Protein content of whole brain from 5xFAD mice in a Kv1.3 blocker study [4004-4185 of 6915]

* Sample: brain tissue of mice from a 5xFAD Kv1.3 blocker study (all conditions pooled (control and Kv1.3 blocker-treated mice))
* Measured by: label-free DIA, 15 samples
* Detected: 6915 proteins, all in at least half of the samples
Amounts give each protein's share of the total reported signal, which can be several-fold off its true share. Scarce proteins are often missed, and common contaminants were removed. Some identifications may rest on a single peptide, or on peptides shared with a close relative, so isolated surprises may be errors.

| Rank | Gene | Protein id | Description | Abundance (ppm) |
| --- | --- | --- | --- | --- |
| 4004 | Prss28 | Q924N9 | Serine protease 28 | 13 |
| 4005 | Gabarapl1 | Q8R3R8 | Gamma-aminobutyric acid receptor-associated protein-like 1 | 13 |
| 4006 | Ubxn4 | Q8VCH8 | UBX domain-containing protein 4 | 12 |
| 4007 | Pds5b | Q4VA53 | Sister chromatid cohesion protein PDS5 homolog B | 12 |
| 4008 | Ube3b | Q9ES34 | Ubiquitin-protein ligase E3B | 12 |
| 4009 | Mrpl3 | Q99N95 | Large ribosomal subunit protein uL3m | 12 |
| 4010 | Lrrtm2 | Q8BGA3 | Leucine-rich repeat transmembrane neuronal protein 2 | 12 |
| 4011 | Seh1l | Q8R2U0 | Nucleoporin SEH1 | 12 |
| 4012 | Znf710 | Q3U288 | Zinc finger protein 710 | 12 |
| 4013 | Igfbp7 | Q61581 | Insulin-like growth factor-binding protein 7 | 12 |
| 4014 | Nudt12 | Q9DCN1 | NAD-capped RNA hydrolase NUDT12 | 12 |
| 4015 | Ppox | P51175 | Protoporphyrinogen oxidase | 12 |
| 4016 | Coro6 | Q920M5 | Coronin-6 | 12 |
| 4017 | Cnih4 | Q9CX13 | Protein cornichon homolog 4 | 12 |
| 4018 | Fam120b | Q6RI63 | Constitutive coactivator of peroxisome proliferator-activated receptor gamma | 12 |
| 4019 | Dennd10 | Q9D8N2 | DENN domain-containing protein 10 | 12 |
| 4020 | Fv1 | P70213 | Friend virus susceptibility protein 1 | 12 |
| 4021 | Kbtbd2 | G3X9X1 | Kelch repeat and BTB domain-containing protein 2 | 12 |
| 4022 | Nucb2 | P81117 | Nucleobindin-2 | 12 |
| 4023 | Stk38l | Q7TSE6 | Serine/threonine-protein kinase 38-like | 12 |
| 4024 | Larp6 | Q8BN59 | La-related protein 6 | 12 |
| 4025 | Adi1 | Q99JT9 | Acireductone dioxygenase | 12 |
| 4026 | Nfic | P70255 | Nuclear factor 1 C-type | 12 |
| 4027 | Mta3 | Q924K8 | Metastasis-associated protein MTA3 | 12 |
| 4028 | Sumo3 | Q9Z172 | Small ubiquitin-related modifier 3 | 12 |
| 4029 | Zfand5 | O88878 | AN1-type zinc finger protein 5 | 12 |
| 4030 | Anapc2 | Q8BZQ7 | Anaphase-promoting complex subunit 2 | 12 |
| 4031 | Rbm25 | B2RY56 | RNA-binding protein 25 | 12 |
| 4032 | Tgoln1 | Q62313 | Trans-Golgi network integral membrane protein 1 | 12 |
| 4033 | Septin10 | Q8C650 | Septin-10 | 12 |
| 4034 | Fnbp1l | Q8K012 | Formin-binding protein 1-like | 12 |
| 4035 | Lrrc8c | Q8R502 | Volume-regulated anion channel subunit LRRC8C | 12 |
| 4036 | Commd5 | Q8R395 | COMM domain-containing protein 5 | 12 |
| 4037 | Rbm12 | Q8R4X3 | RNA-binding protein 12 | 12 |
| 4038 | Atp2c1 | Q80XR2 | Calcium-transporting ATPase type 2C member 1 | 12 |
| 4039 | Dis3l2 | Q8CI75 | DIS3-like exonuclease 2 | 12 |
| 4040 | Sf3a2 | Q62203 | Splicing factor 3A subunit 2 | 12 |
| 4041 | Odr4 | Q4PJX1 | Protein odr-4 homolog | 12 |
| 4042 | Mrpl53 | Q9D1H8 | Large ribosomal subunit protein mL53 | 12 |
| 4043 | Hax1 | O35387 | HCLS1-associated protein X-1 | 12 |
| 4044 | Grk3 | Q3UYH7 | G protein-coupled receptor kinase 3 | 12 |
| 4045 | Stx8 | O88983 | Syntaxin-8 | 12 |
| 4046 | Ccdc97 | Q9DBT3 | Coiled-coil domain-containing protein 97 | 12 |
| 4047 | Znf638 | Q61464 | Zinc finger protein 638 | 12 |
| 4048 | Wdr41 | Q3UDP0 | WD repeat-containing protein 41 | 12 |
| 4049 | Htatsf1 | Q8BGC0 | 17S U2 SnRNP complex component HTATSF1 | 12 |
| 4050 | Ckm | P07310 | Creatine kinase M-type | 12 |
| 4051 | Cbs | Q91WT9 | Cystathionine beta-synthase | 12 |
| 4052 | Abtb3 | Q6GQW0 | Ankyrin repeat- and BTB/POZ domain-containing protein 3 | 12 |
| 4053 | Wls | Q6DID7 | Protein wntless homolog | 12 |
| 4054 | Mrps16 | Q9CPX7 | Small ribosomal subunit protein bS16m | 12 |
| 4055 | Fam135b | Q9DAI6 | Protein FAM135B | 12 |
| 4056 | Bnip3l | Q9Z2F7 | BCL2/adenovirus E1B 19 kDa protein-interacting protein 3-like | 12 |
| 4057 | Ahdc1 | Q6PAL7 | Transcription factor Gibbin | 12 |
| 4058 | Gimap1 | P70224 | GTPase IMAP family member 1 | 12 |
| 4059 | Pdzd4 | Q9QY39 | PDZ domain-containing protein 4 | 12 |
| 4060 | Cert1 | Q9EQG9 | Ceramide transfer protein | 12 |
| 4061 | Dnal1 | Q05A62 | Dynein axonemal light chain 1 | 12 |
| 4062 | Tbc1d23 | Q8K0F1 | TBC1 domain family member 23 | 12 |
| 4063 | Kcnb1 | Q03717 | Potassium voltage-gated channel subfamily B member 1 | 12 |
| 4064 | Ubqln4 | Q99NB8 | Ubiquilin-4 | 12 |
| 4065 | Mrpl49 | Q9CQ40 | Large ribosomal subunit protein mL49 | 12 |
| 4066 | Leo1 | Q5XJE5 | RNA polymerase-associated protein LEO1 | 12 |
| 4067 | Mob1b | Q8BPB0 | MOB kinase activator 1B | 12 |
| 4068 | Tax1bp3 | Q9DBG9 | Tax1-binding protein 3 | 12 |
| 4069 | Scly | Q9JLI6 | Selenocysteine lyase | 12 |
| 4070 | Abca5 | Q8K448 | Cholesterol transporter ABCA5 | 12 |
| 4071 | Dnajb5 | O89114 | DnaJ homolog subfamily B member 5 | 12 |
| 4072 | Vamp3 | P63024 | Vesicle-associated membrane protein 3 | 12 |
| 4073 | Snx14 | Q8BHY8 | Sorting nexin-14 | 12 |
| 4074 | Hmg20a | Q9DC33 | High mobility group protein 20A | 12 |
| 4075 | Smim12 | Q78RX3 | Small integral membrane protein 12 | 12 |
| 4076 | QNG1 | G3X8U3 | Queuosine 5'-phosphate N-glycosylase/hydrolase | 12 |
| 4077 | Gstt1 | Q64471 | Glutathione S-transferase theta-1 | 12 |
| 4078 | Bnip1 | Q6QD59 | Vesicle transport protein SEC20 | 12 |
| 4079 | Metap1 | Q8BP48 | Methionine aminopeptidase 1 | 12 |
| 4080 | Pqbp1 | Q91VJ5 | Polyglutamine-binding protein 1 | 12 |
| 4081 | Mrps7 | Q80X85 | Small ribosomal subunit protein uS7m | 12 |
| 4082 | Saa2 | P05367 | Serum amyloid A-2 protein | 12 |
| 4083 | Rraga | Q80X95 | Ras-related GTP-binding protein A | 12 |
| 4084 | Smim1 | P0C8K7 | Small integral membrane protein 1 | 12 |
| 4085 | Lrp11 | Q8CB67 | Low-density lipoprotein receptor-related protein 11 | 12 |
| 4086 | Dusp15 | Q8R4V2 | Dual specificity protein phosphatase 15 | 12 |
| 4087 | Cc2d1a | Q8K1A6 | Coiled-coil and C2 domain-containing protein 1A | 12 |
| 4088 | Map2k7 | Q8CE90 | Dual specificity mitogen-activated protein kinase kinase 7 | 12 |
| 4089 | Coa6 | Q8BGD8 | Cytochrome c oxidase assembly factor 6 homolog | 12 |
| 4090 | Cmc2 | Q8K199 | COX assembly mitochondrial protein 2 homolog | 12 |
| 4091 | Elac2 | Q80Y81 | Zinc phosphodiesterase ELAC protein 2 | 12 |
| 4092 | Pigk | Q9CXY9 | GPI-anchor transamidase | 12 |
| 4093 | Cdc5l | Q6A068 | Cell division cycle 5-like protein | 12 |
| 4094 | Ralbp1 | Q62172 | RalA-binding protein 1 | 12 |
| 4095 | Mrps25 | Q9D125 | Small ribosomal subunit protein mS25 | 12 |
| 4096 | Prrc1 | Q3UPH1 | Protein PRRC1 | 12 |
| 4097 | Mia3 | Q8BI84 | Transport and Golgi organization protein 1 homolog | 12 |
| 4098 | Hmgn5 | Q9JL35 | High mobility group nucleosome-binding domain-containing protein 5 | 12 |
| 4099 | Hspa14 | Q99M31 | Heat shock 70 kDa protein 14 | 12 |
| 4100 | Mast3 | Q3U214 | Microtubule-associated serine/threonine-protein kinase 3 | 12 |
| 4101 | Elp3 | Q9CZX0 | Elongator complex protein 3 | 12 |
| 4102 | Adgrl2 | Q8JZZ7 | Adhesion G protein-coupled receptor L2 | 12 |
| 4103 | Clcn7 | O70496 | H(+)/Cl(-) exchange transporter 7 | 12 |
| 4104 | Mfge8 | P21956 | Lactadherin | 12 |
| 4105 | Plek | Q9JHK5 | Pleckstrin | 12 |
| 4106 | Eif2b5 | Q8CHW4 | Translation initiation factor eIF2B subunit epsilon | 12 |
| 4107 | Tbl2 | Q9R099 | Transducin beta-like protein 2 | 12 |
| 4108 | Cd44 | P15379 | CD44 antigen | 12 |
| 4109 | Thnsl2 | Q80W22 | Threonine synthase-like 2 | 12 |
| 4110 | Mindy2 | Q6PDI6 | Ubiquitin carboxyl-terminal hydrolase MINDY-2 | 12 |
| 4111 | Tmeff2 | Q9QYM9 | Tomoregulin-2 | 12 |
| 4112 | Eif2b1 | Q99LC8 | Translation initiation factor eIF2B subunit alpha | 12 |
| 4113 | Smg5 | Q6ZPY2 | Nonsense-mediated mRNA decay factor SMG5 | 12 |
| 4114 | Lmtk2 | Q3TYD6 | Serine/threonine-protein kinase LMTK2 | 12 |
| 4115 | Smarca2 | Q6DIC0 | SWI/SNF-related matrix-associated actin-dependent regulator of chromatin subfamily A member 2 | 12 |
| 4116 | Fbxo7 | Q3U7U3 | F-box only protein 7 | 12 |
| 4117 | Acox3 | Q9EPL9 | Peroxisomal acyl-coenzyme A oxidase 3 | 12 |
| 4118 | Ik | Q9Z1M8 | Protein Red | 11 |
| 4119 | Mapk8ip1 | Q9WVI9 | C-Jun-amino-terminal kinase-interacting protein 1 | 11 |
| 4120 | Ankib1 | Q6ZPS6 | Ankyrin repeat and IBR domain-containing protein 1 | 11 |
| 4121 | Slc29a2 | Q61672 | Equilibrative nucleoside transporter 2 | 11 |
| 4122 | Ugdh | O70475 | UDP-glucose 6-dehydrogenase | 11 |
| 4123 | Ccdc51 | Q3URS9 | Mitochondrial potassium channel | 11 |
| 4124 | Tcp11l1 | Q8BTG3 | T-complex protein 11-like protein 1 | 11 |
| 4125 | Lmcd1 | Q8VEE1 | LIM and cysteine-rich domains protein 1 | 11 |
| 4126 | Syne2 | Q6ZWQ0 | Nesprin-2 | 11 |
| 4127 | Cutc | Q9D8X1 | Copper homeostasis protein cutC homolog | 11 |
| 4128 | Dcun1d2 | Q8BZJ7 | DCN1-like protein 2 | 11 |
| 4129 | Sf3b5 | Q923D4 | Splicing factor 3B subunit 5 | 11 |
| 4130 | Slc35f1 | Q8BGK5 | Solute carrier family 35 member F1 | 11 |
| 4131 | Nup62 | Q63850 | Nuclear pore glycoprotein p62 | 11 |
| 4132 | Rdh12 | Q8BYK4 | Retinol dehydrogenase 12 | 11 |
| 4133 | Zyg11b | Q3UFS0 | Protein zyg-11 homolog B | 11 |
| 4134 | Dtnb | O70585 | Dystrobrevin beta | 11 |
| 4135 | Umps | P13439 | Uridine 5'-monophosphate synthase | 11 |
| 4136 | Pnn | O35691 | Pinin | 11 |
| 4137 | Cdc16 | Q8R349 | Cell division cycle protein 16 homolog | 11 |
| 4138 | Nhlrc2 | Q8BZW8 | NHL repeat-containing protein 2 | 11 |
| 4139 | Mrpl28 | Q9D1B9 | Large ribosomal subunit protein bL28m | 11 |
| 4140 | Slc12a6 | Q924N4 | Solute carrier family 12 member 6 | 11 |
| 4141 | Sec63 | Q8VHE0 | Translocation protein SEC63 homolog | 11 |
| 4142 | Zfand2b | Q91X58 | AN1-type zinc finger protein 2B | 11 |
| 4143 | Ankrd49 | Q8VE42 | Ankyrin repeat domain-containing protein 49 | 11 |
| 4144 | Lhfpl4 | Q5U4E0 | LHFPL tetraspan subfamily member 4 protein | 11 |
| 4145 | Slc13a5 | Q67BT3 | Na(+)/citrate cotransporter | 11 |
| 4146 | Sec61g | P60060 | Protein transport protein Sec61 subunit gamma | 11 |
| 4147 | Pold2 | O35654 | DNA polymerase delta subunit 2 | 11 |
| 4148 | Timm23 | Q9WTQ8 | Mitochondrial import inner membrane translocase subunit Tim23 | 11 |
| 4149 | Alkbh5 | Q3TSG4 | RNA demethylase ALKBH5 | 11 |
| 4150 | Ubald1 | Q6P3B2 | UBA-like domain-containing protein 1 | 11 |
| 4151 | Slc35g2 | D3YVE8 | Solute carrier family 35 member G2 | 11 |
| 4152 | Kcmf1 | Q80UY2 | E3 ubiquitin-protein ligase KCMF1 | 11 |
| 4153 | Cpn2 | Q9DBB9 | Carboxypeptidase N subunit 2 | 11 |
| 4154 | Niban2 | Q8R1F1 | Protein Niban 2 | 11 |
| 4155 | Yme1l1 | O88967 | ATP-dependent zinc metalloprotease YME1L1 | 11 |
| 4156 | Kctd6 | Q8BNL5 | BTB/POZ domain-containing protein KCTD6 | 11 |
| 4157 | Mrpl45 | Q9D0Q7 | Large ribosomal subunit protein mL45 | 11 |
| 4158 | Tmcc1 | Q69ZZ6 | Transmembrane and coiled-coil domains protein 1 | 11 |
| 4159 | Clcc1 | Q99LI2 | Chloride channel CLIC-like protein 1 | 11 |
| 4160 | Selenof | Q9ERR7 | Selenoprotein F | 11 |
| 4161 | Ubr1 | O70481 | E3 ubiquitin-protein ligase UBR1 | 11 |
| 4162 | Sybu | Q8BHS8 | Syntabulin | 11 |
| 4163 | Pigu | Q8K358 | GPI-anchor transamidase component PIGU | 11 |
| 4164 | Rpl37 | Q9D823 | Large ribosomal subunit protein eL37 | 11 |
| 4165 | Sec11c | Q9D8V7 | Signal peptidase complex catalytic subunit SEC11C | 11 |
| 4166 | Snx17 | Q8BVL3 | Sorting nexin-17 | 11 |
| 4167 | Ostf1 | Q62422 | Osteoclast-stimulating factor 1 | 11 |
| 4168 | Snrpb2 | Q9CQI7 | U2 small nuclear ribonucleoprotein B'' | 11 |
| 4169 | Ppp1r14a | Q91VC7 | Protein phosphatase 1 regulatory subunit 14A | 11 |
| 4170 | Snx9 | Q91VH2 | Sorting nexin-9 | 11 |
| 4171 | Ncoa7 | Q6DFV7 | Nuclear receptor coactivator 7 | 11 |
| 4172 | Daglb | Q91WC9 | Diacylglycerol lipase-beta | 11 |
| 4173 | Cyth3 | O08967 | Cytohesin-3 | 11 |
| 4174 | Pcp4l1 | Q6W8Q3 | Purkinje cell protein 4-like protein 1 | 11 |
| 4175 | Mrpl21 | Q9D1N9 | Large ribosomal subunit protein bL21m | 11 |
| 4176 | Mvb12b | Q6KAU4 | Multivesicular body subunit 12B | 11 |
| 4177 | Fam91a1 | Q3UVG3 | Protein FAM91A1 | 11 |
| 4178 | Cdk9 | Q99J95 | Cyclin-dependent kinase 9 | 11 |
| 4179 | Cpne2 | P59108 | Copine-2 | 11 |
| 4180 | Adpgk | Q8VDL4 | ADP-dependent glucokinase | 11 |
| 4181 | Jakmip1 | Q8BVL9 | Janus kinase and microtubule-interacting protein 1 | 11 |
| 4182 | Phospho1 | Q8R2H9 | Phosphoethanolamine/phosphocholine phosphatase | 11 |
| 4183 | Fam210a | Q8BGY7 | Protein FAM210A | 11 |
| 4184 | Gopc | Q8BH60 | Golgi-associated PDZ and coiled-coil motif-containing protein | 11 |
| 4185 | Dync2li1 | Q8K0T2 | Cytoplasmic dynein 2 light intermediate chain 1 | 11 |